## poglut3 – Protein O-glucosyltransferase 3 in Danio rerio

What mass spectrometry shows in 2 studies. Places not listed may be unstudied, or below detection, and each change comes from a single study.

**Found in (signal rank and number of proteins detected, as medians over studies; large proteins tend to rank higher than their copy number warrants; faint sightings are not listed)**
sperm — no. 2400 of 4700 (1 study)
PAC2 cells — no. 3300 of 6400 (1 study)

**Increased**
day 28 (late stationary phase) vs day 4 (early exponential phase) [zebrafish PAC2 embryonic cell line cultured cells]: 1.7× (n=3)